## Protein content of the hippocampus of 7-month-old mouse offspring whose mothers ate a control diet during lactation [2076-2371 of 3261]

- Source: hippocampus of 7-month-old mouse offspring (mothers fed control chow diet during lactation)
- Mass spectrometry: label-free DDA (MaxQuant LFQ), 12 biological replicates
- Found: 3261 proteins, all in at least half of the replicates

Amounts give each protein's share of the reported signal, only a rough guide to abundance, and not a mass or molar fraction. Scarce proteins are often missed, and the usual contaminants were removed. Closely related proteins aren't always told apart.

- Sar1a – Small COPII coat GTPase SAR1A | 53 ppm
- Pmm1 – Phosphomannomutase 1 | 53 ppm
- Arpp19 – cAMP-regulated phosphoprotein 19 | 53 ppm, found in 9 of 12
- Serpinb1a – Leukocyte elastase inhibitor A | 53 ppm
- Arf4 – ADP-ribosylation factor 4 | 53 ppm, found in 7 of 12
- Rabep1 – Rab GTPase-binding effector protein 1 | 53 ppm
- Eif4a3 – Eukaryotic initiation factor 4A-III | 53 ppm
- Tigar – Fructose-2,6-bisphosphatase TIGAR | 53 ppm
- Micu3 – Calcium uptake protein 3, mitochondrial | 52 ppm
- L2hgdh – L-2-hydroxyglutarate dehydrogenase, mitochondrial | 52 ppm
- Slc27a1 – Long-chain fatty acid transport protein 1 | 52 ppm
- Ksr1 – Kinase suppressor of Ras 1 | 52 ppm
- Myo1d – Unconventional myosin-Id | 52 ppm
- Sik3 – Serine/threonine-protein kinase SIK3 | 52 ppm
- Actr10 – Actin-related protein 10 | 52 ppm
- Nt5c2 – Cytosolic purine 5'-nucleotidase | 52 ppm
- Plaa – Phospholipase A-2-activating protein | 52 ppm
- Brox – BRO1 domain-containing protein BROX | 52 ppm
- Kif5b – Kinesin-1 heavy chain | 52 ppm
- Timm44 – Mitochondrial import inner membrane translocase subunit TIM44 | 52 ppm
- Sh3gl3 – Endophilin-A3 | 52 ppm
- Scrg1 – Scrapie-responsive protein 1 | 52 ppm, found in 11 of 12
- Iars1 – Isoleucine--tRNA ligase, cytoplasmic | 52 ppm
- Npc2 – NPC intracellular cholesterol transporter 2 | 52 ppm, found in 11 of 12
- Acan – Aggrecan core protein | 52 ppm
- Hsdl1 – Inactive hydroxysteroid dehydrogenase-like protein 1 | 52 ppm
- Ppp1r21 – Protein phosphatase 1 regulatory subunit 21 | 52 ppm
- Prmt5 – Protein arginine N-methyltransferase 5 | 51 ppm
- Nf1 – Neurofibromin | 51 ppm
- Rcn2 – Reticulocalbin-2 | 51 ppm, found in 11 of 12
- Vps45 – Vacuolar protein sorting-associated protein 45 | 51 ppm
- Tmed7 – Transmembrane emp24 domain-containing protein 7 | 51 ppm, found in 11 of 12
- Rgs17 – Regulator of G-protein signaling 17 | 51 ppm
- Arfgef2 – Brefeldin A-inhibited guanine nucleotide-exchange protein 2 | 51 ppm
- Lrrc4b – Leucine-rich repeat-containing protein 4B | 51 ppm
- Shroom2 – Protein Shroom2 | 51 ppm
- Kcnd3 – A-type voltage-gated potassium channel KCND3 | 51 ppm, found in 10 of 12
- Abhd14b – Putative protein-lysine deacylase ABHD14B | 51 ppm
- Cox17 – Cytochrome c oxidase copper chaperone | 51 ppm
- Ntrk3 – NT-3 growth factor receptor | 51 ppm, found in 11 of 12
- Usp46 – Ubiquitin carboxyl-terminal hydrolase 46 | 51 ppm
- Adgrl3 – Adhesion G protein-coupled receptor L3 | 51 ppm
- Amer2 – APC membrane recruitment protein 2 | 51 ppm, found in 11 of 12
- Nudt11/Nudt10 – Diphosphoinositol polyphosphate phosphohydrolase 3-beta | 51 ppm
- Tsr2 – Pre-rRNA-processing protein TSR2 homolog | 51 ppm, found in 11 of 12
- Pfas – Phosphoribosylformylglycinamidine synthase | 51 ppm
- Prickle2 – Prickle-like protein 2 | 51 ppm
- Stub1 – E3 ubiquitin-protein ligase CHIP | 51 ppm
- Vps11 – Vacuolar protein sorting-associated protein 11 homolog | 51 ppm
- Jpt1 – Jupiter microtubule associated homolog 1 | 51 ppm, found in 9 of 12
- Hid1 – Protein HID1 | 51 ppm
- Syne1 – Nesprin-1 | 51 ppm
- Huwe1 – E3 ubiquitin-protein ligase HUWE1 | 51 ppm
- Clasp1 – CLIP-associating protein 1 | 51 ppm
- Arhgap32 – Rho GTPase-activating protein 32 | 51 ppm
- Ca1 – Carbonic anhydrase 1 | 51 ppm
- Abhd16a – Phosphatidylserine lipase ABHD16A | 51 ppm
- Cacnb4 – Voltage-dependent L-type calcium channel subunit beta-4 | 51 ppm
- Vps4a – Vacuolar protein sorting-associated protein 4A | 50 ppm
- Ate1 – Arginyl-tRNA--protein transferase 1 | 50 ppm, found in 10 of 12
- Aldh4a1 – Delta-1-pyrroline-5-carboxylate dehydrogenase, mitochondrial | 50 ppm
- Pds5b – Sister chromatid cohesion protein PDS5 homolog B | 50 ppm, found in 10 of 12
- Cnn3 – Calponin-3 | 50 ppm
- Brsk1 – Serine/threonine-protein kinase BRSK1 | 50 ppm
- Fam171a2 – Protein FAM171A2 | 50 ppm
- Dhx57 – Putative ATP-dependent RNA helicase DHX57 | 50 ppm, found in 10 of 12
- Abcb7 – Iron-sulfur clusters transporter ABCB7, mitochondrial | 50 ppm
- Daam2 – Disheveled-associated activator of morphogenesis 2 | 50 ppm, found in 11 of 12
- Rbbp7 – Histone-binding protein RBBP7 | 50 ppm, found in 11 of 12
- Pcyox1l – Prenylcysteine oxidase 1-like | 50 ppm
- Nsmf – NMDA receptor synaptonuclear signaling and neuronal migration factor | 50 ppm
- Exoc3 – Exocyst complex component 3 | 50 ppm
- Slc9a6 – Sodium/hydrogen exchanger 6 | 49 ppm
- Nmral1 – NmrA-like family domain-containing protein 1 | 49 ppm
- Exoc5 – Exocyst complex component 5 | 49 ppm
- Wdr54 – WD repeat-containing protein 54 | 49 ppm
- Eif3h – Eukaryotic translation initiation factor 3 subunit H | 49 ppm
- Atg7 – Ubiquitin-like modifier-activating enzyme ATG7 | 49 ppm
- Atg3 – Ubiquitin-like-conjugating enzyme ATG3 | 49 ppm
- Rin1 – Ras and Rab interactor 1 | 49 ppm
- Tnpo3 – Transportin-3 | 49 ppm
- Ppif – Peptidyl-prolyl cis-trans isomerase F, mitochondrial | 49 ppm, found in 10 of 12
- Sf3b2 – Splicing factor 3B subunit 2 | 49 ppm
- Ckap4 – Cytoskeleton-associated protein 4 | 49 ppm
- Coq6 – Ubiquinone biosynthesis monooxygenase COQ6, mitochondrial | 49 ppm
- Ubr4 – E3 ubiquitin-protein ligase UBR4 | 49 ppm
- Pgam2 – Phosphoglycerate mutase 2 | 49 ppm, found in 11 of 12
- Chmp2a – Charged multivesicular body protein 2a | 49 ppm, found in 10 of 12
- Pcdhgc5 – Protocadherin gamma-C5 | 49 ppm
- Dip2b – Disco-interacting protein 2 homolog B | 49 ppm
- Ppp2r2d – Serine/threonine-protein phosphatase 2A 55 kDa regulatory subunit B delta isoform | 49 ppm, found in 11 of 12
- Brinp1 – BMP/retinoic acid-inducible neural-specific protein 1 | 49 ppm
- Ctps1 – CTP synthase 1 | 49 ppm, found in 11 of 12
- Tomm40l – Mitochondrial import receptor subunit TOM40B | 49 ppm, found in 9 of 12
- Ocrl – Inositol polyphosphate 5-phosphatase OCRL | 49 ppm
- Arhgap35 – Rho GTPase-activating protein 35 | 49 ppm
- Gapvd1 – GTPase-activating protein and VPS9 domain-containing protein 1 | 48 ppm
- Ptpn9 – Tyrosine-protein phosphatase non-receptor type 9 | 48 ppm
- Gucy1a2 – Guanylate cyclase soluble subunit alpha-2 | 48 ppm
- Tanc2 – Protein TANC2 | 48 ppm
- Mtap – S-methyl-5'-thioadenosine phosphorylase | 48 ppm
- Eif3l – Eukaryotic translation initiation factor 3 subunit L | 48 ppm
- Slirp – SRA stem-loop-interacting RNA-binding protein, mitochondrial | 48 ppm, found in 11 of 12
- Srgap2 – SLIT-ROBO Rho GTPase-activating protein 2 | 48 ppm
- Etf1 – Eukaryotic peptide chain release factor subunit 1 | 48 ppm
- Nop56 – Nucleolar protein 56 | 48 ppm
- Comt – Catechol O-methyltransferase | 48 ppm
- Apeh – Acylamino-acid-releasing enzyme | 48 ppm
- Crat – Carnitine O-acetyltransferase | 48 ppm
- Lactb – Serine beta-lactamase-like protein LACTB, mitochondrial | 48 ppm
- Pitrm1 – Presequence protease, mitochondrial | 48 ppm
- Clip1 – CAP-Gly domain-containing linker protein 1 | 48 ppm
- Cdkl5 – Cyclin-dependent kinase-like 5 | 48 ppm
- Msra – Mitochondrial peptide methionine sulfoxide reductase | 48 ppm, found in 11 of 12
- Trappc9 – Trafficking protein particle complex subunit 9 | 48 ppm
- Adcy2 – Adenylate cyclase type 2 | 48 ppm
- Sec23ip – SEC23-interacting protein | 48 ppm
- Gldc – Glycine dehydrogenase (decarboxylating), mitochondrial | 48 ppm
- Srp9 – Signal recognition particle 9 kDa protein | 48 ppm
- Mix23 – Protein MIX23 | 48 ppm
- Thumpd1 – THUMP domain-containing protein 1 | 48 ppm, found in 10 of 12
- Sf3b1 – Splicing factor 3B subunit 1 | 48 ppm
- Hook3 – Protein Hook homolog 3 | 48 ppm
- Pitpnc1 – Cytoplasmic phosphatidylinositol transfer protein 1 | 48 ppm
- Gtf2i – General transcription factor II-I | 47 ppm
- Ethe1 – Persulfide dioxygenase ETHE1, mitochondrial | 47 ppm, found in 9 of 12
- Gng10 – Guanine nucleotide-binding protein G(I)/G(S)/G(O) subunit gamma-10 | 47 ppm
- Txndc12 – Thioredoxin domain-containing protein 12 | 47 ppm, found in 11 of 12
- Clptm1 – Putative lipid scramblase CLPTM1 | 47 ppm
- Ankfy1 – Rabankyrin-5 | 47 ppm
- Nedd4 – E3 ubiquitin-protein ligase NEDD4 | 47 ppm
- Akr1e2 – 1,5-anhydro-D-fructose reductase | 47 ppm
- Brsk2 – Serine/threonine-protein kinase BRSK2 | 47 ppm
- Dhx15 – ATP-dependent RNA helicase DHX15 | 47 ppm
- Nck2 – Cytoplasmic protein NCK2 | 47 ppm
- Plcl1 – Inactive phospholipase C-like protein 1 | 47 ppm
- Atl2 – Atlastin-2 | 47 ppm
- Rcc2 – Protein RCC2 | 47 ppm
- Ggps1 – Geranylgeranyl pyrophosphate synthase | 47 ppm
- Thnsl1 – Threonine synthase-like 1 | 47 ppm
- Mmgt1 – ER membrane protein complex subunit 5 | 47 ppm, found in 11 of 12
- Rabif – Guanine nucleotide exchange factor MSS4 | 47 ppm, found in 8 of 12
- Wdr48 – WD repeat-containing protein 48 | 47 ppm
- Cpt1a – Carnitine O-palmitoyltransferase 1, liver isoform | 47 ppm
- Magohb/Magoh – Protein mago nashi homolog 2 | 47 ppm
- Cul1 – Cullin-1 | 47 ppm
- Acot11 – Acyl-coenzyme A thioesterase 11 | 47 ppm
- Nucb1 – Nucleobindin-1 | 47 ppm
- Tmed9 – Transmembrane emp24 domain-containing protein 9 | 47 ppm
- Rab5b – Ras-related protein Rab-5B | 47 ppm, found in 6 of 12
- Cpt1c – Palmitoyl thioesterase CPT1C | 47 ppm
- Pdk1 – [Pyruvate dehydrogenase (acetyl-transferring)] kinase isozyme 1, mitochondrial | 47 ppm
- Bcas3 – BCAS3 microtubule associated cell migration factor | 47 ppm
- Gucy1b1 – Guanylate cyclase soluble subunit beta-1 | 47 ppm
- Them6 – Protein THEM6 | 47 ppm
- Naa15 – N-alpha-acetyltransferase 15, NatA auxiliary subunit | 47 ppm
- Hmgcs1 – Hydroxymethylglutaryl-CoA synthase, cytoplasmic | 47 ppm
- Elp2 – Elongator complex protein 2 | 47 ppm
- Nrxn2 – Neurexin-2 | 46 ppm, found in 11 of 12
- Coasy – Bifunctional coenzyme A synthase | 46 ppm
- Eml2 – Echinoderm microtubule-associated protein-like 2 | 46 ppm
- Timm29 – Mitochondrial import inner membrane translocase subunit Tim29 | 46 ppm
- Homer2 – Homer protein homolog 2 | 46 ppm
- Mtor – Serine/threonine-protein kinase mTOR | 46 ppm
- Rnmt – mRNA cap guanine-N(7) methyltransferase | 46 ppm
- Btbd8 – BTB/POZ domain-containing protein 8 | 46 ppm, found in 11 of 12
- Ergic1 – Endoplasmic reticulum-Golgi intermediate compartment protein 1 | 46 ppm, found in 10 of 12
- Ap1s1 – AP-1 complex subunit sigma-1A | 46 ppm
- Calcoco1 – Calcium-binding and coiled-coil domain-containing protein 1 | 46 ppm
- Nagk – N-acetyl-D-glucosamine kinase | 46 ppm
- Dctn5 – Dynactin subunit 5 | 46 ppm, found in 11 of 12
- Gprc5b – G-protein coupled receptor family C group 5 member B | 46 ppm, found in 9 of 12
- Rabl6 – Rab-like protein 6 | 46 ppm
- Mettl26 – Methyltransferase-like 26 | 46 ppm, found in 7 of 12
- Btf3l4 – Transcription factor BTF3 homolog 4 | 46 ppm, found in 9 of 12
- Tcea1 – Transcription elongation factor A protein 1 | 46 ppm, found in 11 of 12
- Prmt8 – Protein arginine N-methyltransferase 8 | 46 ppm
- Ptgr3 – Prostaglandin reductase-3 | 46 ppm, found in 11 of 12
- Lamtor5 – Ragulator complex protein LAMTOR5 | 46 ppm, found in 9 of 12
- Arfip2 – Arfaptin-2 | 46 ppm
- Copg2 – Coatomer subunit gamma-2 | 45 ppm
- Tfrc – Transferrin receptor protein 1 | 45 ppm
- Tmod1 – Tropomodulin-1 | 45 ppm
- Camkk2 – Calcium/calmodulin-dependent protein kinase kinase 2 | 45 ppm
- Me2 – NAD-dependent malic enzyme, mitochondrial | 45 ppm
- Isoc1 – Isochorismatase domain-containing protein 1 | 45 ppm
- Afdn – Afadin | 45 ppm
- Bag5 – BAG family molecular chaperone regulator 5 | 45 ppm
- Pfdn1 – Prefoldin subunit 1 | 45 ppm, found in 6 of 12
- Pafah1b3 – Platelet-activating factor acetylhydrolase IB subunit alpha1 | 45 ppm
- Ube2z – Ubiquitin-conjugating enzyme E2 Z | 45 ppm, found in 10 of 12
- Arhgef6 – Rho guanine nucleotide exchange factor 6 | 45 ppm
- Lyrm4 – LYR motif-containing protein 4 | 45 ppm
- Tra2a – Transformer-2 protein homolog alpha | 45 ppm
- Cyp2d22 – Cytochrome P450 | 45 ppm
- Dhrs1 – Dehydrogenase/reductase SDR family member 1 | 45 ppm
- Cdk14 – Cyclin-dependent kinase 14 | 45 ppm, found in 11 of 12
- Magi2 – Membrane-associated guanylate kinase, WW and PDZ domain-containing protein 2 | 44 ppm
- Cmtr1 – Cap-specific mRNA (nucleoside-2'-O-)-methyltransferase 1 | 44 ppm, found in 11 of 12
- Mcat – Malonyl-CoA-acyl carrier protein transacylase, mitochondrial | 44 ppm
- Adss1 – Adenylosuccinate synthetase isozyme 1 | 44 ppm
- Ube3a – Ubiquitin-protein ligase E3A | 44 ppm
- Lyplal1 – Lysophospholipase-like protein 1 | 44 ppm
- Sf1 – Splicing factor 1 | 44 ppm
- Mtfp1 – Mitochondrial fission process protein 1 | 44 ppm
- Ptpn23 – Tyrosine-protein phosphatase non-receptor type 23 | 44 ppm
- Phaf1 – Phagosome assembly factor 1 | 44 ppm
- Ipo4 – Importin-4 | 44 ppm
- Wdfy3 – WD repeat and FYVE domain-containing protein 3 | 44 ppm
- Hdlbp – Vigilin | 44 ppm
- Dagla – Diacylglycerol lipase-alpha | 44 ppm
- Csnk1a1 – Casein kinase I isoform alpha | 44 ppm
- Araf – Serine/threonine-protein kinase A-Raf | 44 ppm
- Prrt3 – Proline-rich transmembrane protein 3 | 44 ppm, found in 11 of 12
- Usp15 – Ubiquitin carboxyl-terminal hydrolase 15 | 44 ppm
- Tpr – Nucleoprotein TPR | 44 ppm, found in 10 of 12
- Nrbp1 – Nuclear receptor-binding protein | 44 ppm
- Cadps2 – Calcium-dependent secretion activator 2 | 44 ppm
- Gipc1 – PDZ domain-containing protein GIPC1 | 44 ppm
- Wdr26 – WD repeat-containing protein 26 | 44 ppm
- Tpm4 – Tropomyosin alpha-4 chain | 43 ppm
- Arl1 – ADP-ribosylation factor-like protein 1 | 43 ppm
- Dnaja4 – DnaJ homolog subfamily A member 4 | 43 ppm, found in 11 of 12
- Metap1 – Methionine aminopeptidase 1 | 43 ppm
- Man2c1 – Alpha-mannosidase 2C1 | 43 ppm
- Tjp1 – Tight junction protein 1 | 43 ppm
- Rraga – Ras-related GTP-binding protein A | 43 ppm
- Inf2 – Inverted formin-2 | 43 ppm
- Pdpk1 – 3-phosphoinositide-dependent protein kinase 1 | 43 ppm
- Cul4a – Cullin-4A | 43 ppm
- Dnajb4 – DnaJ homolog subfamily B member 4 | 43 ppm, found in 11 of 12
- Atpaf1 – ATP synthase mitochondrial F1 complex assembly factor 1 | 43 ppm
- Nln – Neurolysin, mitochondrial | 43 ppm
- Pcbp3 – Poly(rC)-binding protein 3 | 43 ppm, found in 11 of 12
- Snrnp70 – U1 small nuclear ribonucleoprotein 70 kDa | 43 ppm
- Marchf5 – E3 ubiquitin-protein ligase MARCHF5 | 43 ppm
- Copg1 – Coatomer subunit gamma-1 | 43 ppm
- Qars1 – Glutamine--tRNA ligase | 43 ppm
- Slc25a18 – Mitochondrial glutamate carrier 2 | 43 ppm
- Scyl2 – SCY1-like protein 2 | 43 ppm
- Daam1 – Disheveled-associated activator of morphogenesis 1 | 43 ppm, found in 11 of 12
- Kiaa1549 – UPF0606 protein KIAA1549 | 43 ppm
- Cdh11 – Cadherin-11 | 43 ppm
- Srrt – Serrate RNA effector molecule homolog | 43 ppm, found in 9 of 12
- Emc1 – ER membrane protein complex subunit 1 | 43 ppm
- Acss2 – Acetyl-coenzyme A synthetase, cytoplasmic | 43 ppm
- Arcn1 – Coatomer subunit delta | 43 ppm
- Ptges2 – Prostaglandin E synthase 2 | 43 ppm
- Ap3m1 – AP-3 complex subunit mu-1 | 43 ppm, found in 11 of 12
- Dcun1d1 – DCN1-like protein 1 | 42 ppm
- Rragc – Ras-related GTP-binding protein C | 42 ppm
- Gclm – Glutamate--cysteine ligase regulatory subunit | 42 ppm
- Armt1 – Damage-control phosphatase ARMT1 | 42 ppm
- Ppm1g – Protein phosphatase 1G | 42 ppm
- Ighg2b – Immunoglobulin heavy constant gamma 2B | 42 ppm, found in 7 of 12
- Purg – Purine-rich element-binding protein gamma | 42 ppm
- Rftn2 – Raftlin-2 | 42 ppm
- Wbp2 – WW domain-binding protein 2 | 42 ppm
- Oxsm – 3-oxoacyl-[acyl-carrier-protein] synthase, mitochondrial | 42 ppm, found in 11 of 12
- Tmem35a – Novel acetylcholine receptor chaperone | 42 ppm, found in 9 of 12
- Rabggtb – Geranylgeranyl transferase type-2 subunit beta | 42 ppm, found in 10 of 12
- Oplah – 5-oxoprolinase | 42 ppm
- Stoml2 – Stomatin-like protein 2, mitochondrial | 42 ppm, found in 10 of 12
- Mlst8 – Target of rapamycin complex subunit LST8 | 42 ppm
- Pabpc4 – Polyadenylate-binding protein | 42 ppm
- Rab11fip5 – Rab11 family-interacting protein 5 | 42 ppm
- Hpx – Hemopexin | 42 ppm
- Skt – Sickle tail protein | 41 ppm
- Ngef – Ephexin-1 | 41 ppm
- Arhgdib – Rho GDP-dissociation inhibitor 2 | 41 ppm, found in 11 of 12
- Memo1 – Protein MEMO1 | 41 ppm
- Strip1 – Striatin-interacting protein 1 | 41 ppm
- Slc25a10 – Mitochondrial dicarboxylate carrier | 41 ppm, found in 9 of 12
- Tagln – Transgelin | 41 ppm, found in 11 of 12
- Dip2c – Dip2c protein | 41 ppm
- Glg1 – Golgi apparatus protein 1 | 41 ppm
- Snrnp200 – U5 small nuclear ribonucleoprotein 200 kDa helicase | 41 ppm
- Agpat1 – 1-acyl-sn-glycerol-3-phosphate acyltransferase alpha | 41 ppm, found in 11 of 12
- Cope – Coatomer subunit epsilon | 41 ppm
- Myg1 – MYG1 exonuclease | 41 ppm
- Bckdhb – 2-oxoisovalerate dehydrogenase subunit beta, mitochondrial | 41 ppm
- Clmn – Calmin | 41 ppm
- Coq7 – NADPH-dependent 3-demethoxyubiquinone 3-hydroxylase, mitochondrial | 41 ppm, found in 11 of 12
- Plcl2 – Inactive phospholipase C-like protein 2 | 41 ppm
- Nrp1 – Neuropilin-1 | 41 ppm
- Eif3g – Eukaryotic translation initiation factor 3 subunit G | 41 ppm
- Echdc1 – Ethylmalonyl-CoA decarboxylase | 41 ppm
- Hdhd3 – Haloacid dehalogenase-like hydrolase domain-containing protein 3 | 41 ppm
- Inpp5a – Inositol polyphosphate-5-phosphatase A | 41 ppm
- Eif4g3 – Eukaryotic translation initiation factor 4 gamma 3 | 41 ppm
- Cdc42bpb – Serine/threonine-protein kinase MRCK beta | 41 ppm
- Asl – Argininosuccinate lyase | 41 ppm
- Ipo9 – Importin-9 | 41 ppm
- Ranbp3 – Ran-binding protein 3 | 41 ppm
- Scg3 – Secretogranin-3 | 41 ppm
- Babam2 – BRISC and BRCA1-A complex member 2 | 41 ppm